# c3b.1 Complement component c3b, tandem duplicate 1, Danio rerio

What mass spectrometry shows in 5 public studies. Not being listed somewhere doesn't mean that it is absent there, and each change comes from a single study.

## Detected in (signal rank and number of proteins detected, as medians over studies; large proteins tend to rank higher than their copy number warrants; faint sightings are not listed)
atrium | rank 660 of 5300 (1 study)
ventricle | rank 1000 of 5000 (1 study)
heart | rank 740 of 1200 (1 study)
eye | rank 1400 of 2700 (1 study)
embryo | rank 3400 of 7700 (1 study)
larva | rank 3800 of 6000 (1 study)

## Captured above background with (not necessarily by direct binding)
AHA-labeled (4 mM, 48 h) vs unlabeled control — BONCAT (DBCO-agarose click) pull-downs from whole zebrafish larvae — quantified only in AHA 48 h (n=3)
AHA-labeled (12 h, day) vs unlabeled control — BONCAT (DBCO-agarose click) pull-downs from whole zebrafish larvae — quantified only in AHA day (n=3)
AHA-labeled (12 h, night) vs unlabeled control — BONCAT (DBCO-agarose click) pull-downs from whole zebrafish larvae — quantified only in AHA night (n=3)